Mus musculus NAD-dependent protein deacetylase sirtuin-2 (Sirt2) (entries 1 to 179 of 359)

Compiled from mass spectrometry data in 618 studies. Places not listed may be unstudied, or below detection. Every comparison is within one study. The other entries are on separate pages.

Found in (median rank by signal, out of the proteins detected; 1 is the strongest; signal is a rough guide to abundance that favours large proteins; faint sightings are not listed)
* corpus callosum  #82 of 5100 (2 studies, 37 to 130)
* spinal cord  #94 of 3300 (6 studies, 70 to 130)
* ventral tegmental area  #100 of 3200 (1 study)
* brainstem  #130 of 5000 (2 studies, 120 to 140)
* striatum  #190 of 4700 (11 studies, middle half 130 to 210)
* thalamus  #200 of 5200 (2 studies, 130 to 280)
* ventral mesencephalon  #120 of 1500 (1 study)
* medial forebrain bundle  #140 of 1500 (1 study)
* caudate putamen  #140 of 1500 (1 study)
* cortex  #220 of 3400 (4 studies, 170 to 640)
* cerebral cortex  #260 of 4500 (15 studies, middle half 220 to 460)
* hypothalamus  #250 of 3900 (9 studies, middle half 180 to 420)
* cerebellum  #270 of 3500 (12 studies, middle half 220 to 440)
* brain  #310 of 4400 (45 studies, middle half 210 to 490)
* hippocampus  #320 of 4000 (46 studies, middle half 210 to 450)
* frontal cortex  #350 of 4200 (3 studies, 230 to 490)
* nucleus accumbens  #230 of 1700 (4 studies, 190 to 360)
* hippocampal graft (Homo sapiens with Mus musculus)  #560 of 7600 (1 study)
* olfactory bulb  #490 of 4800 (2 studies, 480 to 490)
* prefrontal cortex  #540 of 5600 (4 studies, 250 to 950)
* peripheral nerve  #400 of 2900 (1 study)
* Purkinje cells  #380 of 2600 (1 study)
* motor cortex  #340 of 2100 (1 study)
* sciatic nerve  #560 of 5500 (6 studies, 390 to 700)
* dentate gyrus  #500 of 3800 (2 studies, 400 to 600)
* spinal cord stem cell cultures  #690 of 4900 (1 study)
* circle of Willis  #670 of 4000 (1 study)
* astrocytes  #880 of 6800 (2 studies, 680 to 1100)
* cerebral microvessels  #520 of 2300 (1 study)
* microglia  #870 of 6000 (9 studies, middle half 620 to 1000)
* dorsal root ganglion  #1000 of 7900 (3 studies, 530 to 1300)
* hippocampal CA pyramidal cell layer  #730 of 3800 (1 study)
* forebrain  #840 of 4700 (2 studies, 740 to 940)
* lens fiber cells  #590 of 2300 (1 study)
* cortical GFP-negative cells  #780 of 3900 (2 studies, 520 to 1000)
* cortical cultures  #880 of 4200 (1 study)
* liver sinusoidal endothelial cells  #1100 of 6500 (1 study)
* midbrain  #1100 of 5100 (1 study)
* peritoneal mast cells  #1000 of 4700 (1 study)
* quadriceps muscle  #830 of 3100 (3 studies, 700 to 1400)
* liver endothelial cells  #970 of 4100 (1 study)
* rectus femoris muscle  #800 of 2700 (1 study)
* cultured microglia  #1300 of 7000 (1 study)
* mast cells  #1300 of 6600 (1 study)
* cortical cultures (Mus musculus with Human alphaherpesvirus 1)  #1000 of 4100 (1 study)
* spinal cord macrophages  #1600 of 8400 (1 study)
* brain endothelial cells  #1100 of 4300 (5 studies, 1100 to 2000)
* hippocampal slice culture  #730 of 1800 (1 study)
* mixed forebrain culture  #1000 of 3300 (1 study)
* mini-oocytes  #1400 of 6000 (1 study)
* forebrain excitatory neurons  #1300 of 4700 (1 study)
* hippocampal neurons  #1600 of 7300 (2 studies, 1300 to 2000)
* nucleus pulposus  #1300 of 4300 (1 study)
* gastrocnemius muscle  #1100 of 3100 (6 studies, 560 to 1400)
* testis  #1400 of 5500 (8 studies, middle half 1300 to 1900)
* dentate gyrus granule cell layer  #1200 of 3700 (1 study)
* triceps brachii muscle  #880 of 2000 (1 study)
* Hoxb8-derived macrophages  #1500 of 5100 (2 studies, 1100 to 1800)
* glomeruli  #2000 of 9700 (1 study)
* soleus muscle  #1400 of 4800 (5 studies, 1100 to 1700)
* bone marrow-derived macrophages  #1400 of 4300 (12 studies, middle half 1100 to 1500)
* brown adipose tissue  #1400 of 4500 (10 studies, middle half 1300 to 1600)
* lung neutrophils  #1400 of 4000 (2 studies, 1100 to 1600)
* cardiomyocytes  #1400 of 3900 (2 studies, 1200 to 1500)
* muscle  #1300 of 3500 (1 study)
* pancreas  #1800 of 7000 (3 studies)
* Hepa 1-6 cells  #1900 of 7800 (1 study)
* pancreatic islets  #1700 of 5900 (5 studies, 1500 to 2000)
* round spermatids  #1800 of 6100 (2 studies, 1500 to 2000)
* primary neurons  #2200 of 9200 (1 study)
* bone marrow-derived macrophages (Mus musculus with Mycobacterium avium)  #1100 of 2100 (1 study)
* preosteoclasts  #1700 of 5600 (1 study)
* suprachiasmatic nucleus  #880 of 1500 (1 study)
* retina  #1500 of 4500 (9 studies, middle half 1200 to 1700)
* macrophages  #1700 of 5500 (2 studies, 1500 to 1900)
* stomach  #2000 of 7700 (3 studies, 1800 to 3100)
* paw skin  #1900 of 6900 (2 studies, 1800 to 2100)
* thoracic aorta  #2100 of 7900 (1 study)
* medial prefrontal cortex  #1100 of 2400 (1 study)
* inhibitory forebrain neurons  #1400 of 3800 (1 study)
* liver-recruited macrophages  #1600 of 4600 (1 study)
* neural retina  #1900 of 6200 (2 studies)
* reticulocytes  #1100 of 2000 (1 study)
* skeletal muscle  #1400 of 3500 (14 studies, middle half 1300 to 1600)
* lung  #1900 of 6000 (16 studies, middle half 1600 to 2100)
* subcutaneous white adipose tissue  #1900 of 6100 (3 studies, 1600 to 2200)
* peritoneal macrophages  #2100 of 6800 (1 study)
* cortico-hippocampal neurons  #1600 of 3800 (1 study)
* diaphragm  #2000 of 6100 (1 study)
* kidney cortex  #1100 of 1800 (1 study)
* iKras PDAC cells  #1900 of 5100 (1 study)
* naive CD4+ T cells  #1800 of 4500 (1 study)
* kidney glomerulus  #2500 of 8800 (1 study)
* gonadal adipose tissue  #2100 of 6400 (1 study)
* epididymal white adipose tissue  #2000 of 5500 (4 studies, 1400 to 2100)
* gonadal white adipocytes  #2300 of 7600 (1 study)
* kidney abscess (Mus musculus with Staphylococcus aureus)  #1200 of 2100 (1 study)
* natural killer cells  #1800 of 4600 (1 study)
* cortical neurons (Mus musculus with West Nile virus)  #1900 of 4800 (1 study)
* tendon  #1300 of 2300 (1 study)
* B cells  #2200 of 6800 (2 studies, 2100 to 2400)
* tibialis anterior muscle  #1200 of 2000 (3 studies, 590 to 1300)
* bone marrow neutrophils  #1800 of 4100 (2 studies)
* submandibular gland  #1700 of 3900 (1 study)
* abscess interface (Mus musculus with Staphylococcus aureus)  #1300 of 2200 (1 study)
* subcutaneous adipose tissue  #2200 of 6200 (2 studies, 2000 to 2400)
* cortical neurons  #2100 of 5500 (7 studies, 1600 to 3100)
* left ventricle  #2000 of 4900 (4 studies, 1800 to 2300)
* splenic red pulp macrophages  #2300 of 6400 (1 study)
* heart left ventricle  #2000 of 5000 (3 studies, 1700 to 2600)
* full-grown oocytes  #1800 of 3800 (2 studies, 1300 to 2200)
* neocortex  #2100 of 5100 (1 study)
* aorta  #1800 of 4000 (4 studies, 670 to 2600)
* sublingual gland  #1800 of 3900 (1 study)
* aortic root  #1400 of 2400 (1 study)
* tenocytes  #2300 of 6200 (1 study)
* embryonic cerebral cortex  #2300 of 6200 (2 studies, 2200 to 2400)
* Paneth cells (Mus musculus with Salmonella enterica)  #2000 of 4600 (1 study)
* skin  #2200 of 5500 (2 studies, 1200 to 3200)
* synovial fluid cells  #1700 of 3100 (1 study)
* kidney tubules  #2300 of 6100 (2 studies, 1900 to 2700)
* visceral adipose tissue  #2400 of 6400 (2 studies, 2100 to 2600)
* heart  #2000 of 4300 (24 studies, middle half 1900 to 2400)
* spleen  #2500 of 7000 (10 studies, middle half 2300 to 2700)
* oocytes  #1800 of 3700 (3 studies, 1700 to 3300)
* spermatocytes  #2500 of 7000 (1 study)
* sperm  #2100 of 4600 (2 studies, 1600 to 2500)
* spleen T cells  #1800 of 3300 (1 study)
* Paneth cells  #2100 of 4600 (1 study)
* late 2-cell embryo  #2200 of 5200 (2 studies, 2000 to 2400)
* right ventricle  #2200 of 4900 (3 studies, 1700 to 2400)
* liver  #2200 of 5200 (66 studies, middle half 1900 to 2600)
* cortical astrocytes  #2500 of 6500 (1 study)
* podocytes  #2300 of 5500 (2 studies, 1900 to 2800)
* thymus  #2800 of 7800 (3 studies, 1700 to 3900)
* bone marrow-derived dendritic cells  #1800 of 3200 (1 study)
* γδT17 cells  #2500 of 6100 (1 study)
* late 1-cell embryo  #2300 of 5200 (2 studies, 2100 to 2500)
* Th17 cells  #1800 of 3100 (1 study)
* muscle stem cells  #2500 of 5900 (2 studies, 2100 to 2800)
* neural stem cells  #2600 of 6500 (2 studies, 2400 to 2800)
* AML cells  #2400 of 5600 (1 study)
* right atrium  #2400 of 5500 (2 studies, 2300 to 2500)
* pericytes  #2300 of 5000 (1 study)
* N9 microglia  #2600 of 6300 (1 study)
* peritoneal exudate cells  #2200 of 4700 (1 study)
* Hoxb8-derived neutrophils  #2000 of 3900 (1 study)
* blood myeloid cells  #2600 of 6000 (1 study)
* B16 cells  #2500 of 5600 (1 study)
* immortalized macrophages  #2300 of 4900 (1 study)
* immortalized bone marrow-derived macrophages  #2400 of 5100 (3 studies, 1800 to 2500)
* distal colon  #2600 of 6000 (1 study)
* left atrium  #2400 of 5300 (2 studies, 2400 to 2500)
* proximal colon  #2600 of 5900 (1 study)
* MII oocytes  #2400 of 5200 (2 studies, 2400 to 2500)
* lymph node T cells  #2800 of 7000 (1 study)
* bone marrow-derived dendritic cells (Mus musculus with Murine coronavirus)  #1700 of 2600 (1 study)
* large intestine  #2900 of 7300 (1 study)
* GT1-7 cells  #2100 of 3700 (1 study)
* ileum  #2700 of 6100 (1 study)
* pelvis  #2700 of 6100 (1 study)
* heart infarct border zone  #1900 of 2900 (1 study)
* cultured hippocampal neurons  #2300 of 4400 (1 study)
* kidney  #2500 of 5200 (17 studies, middle half 2200 to 2700)
* oocytes and preimplantation embryos  #1800 of 2600 (1 study)
* activated splenocytes  #2500 of 5000 (1 study)
* lens  #1900 of 3100 (2 studies, 1700 to 2200)
* fetal liver HSPCs  #2000 of 3300 (1 study)
* forearm bone  #2800 of 6400 (1 study)
* bone marrow  #2800 of 6200 (3 studies, 1800 to 3300)
* femur  #2800 of 6200 (1 study)
* blood basophils  #2100 of 3700 (1 study)
* glomerulus  #2500 of 5100 (4 studies, 1900 to 3400)
* reprogrammed hepatocytes  #2200 of 3800 (1 study)
* MIN6 cells  #2700 of 5600 (2 studies, 1900 to 3400)
* activated B cells  #3200 of 7800 (2 studies, 2800 to 3600)
* LM3 cells  #2700 of 5800 (1 study)
* colon epithelial cells  #3000 of 6800 (3 studies, 2800 to 3300)
* adipose tissue  #2900 of 6500 (1 study)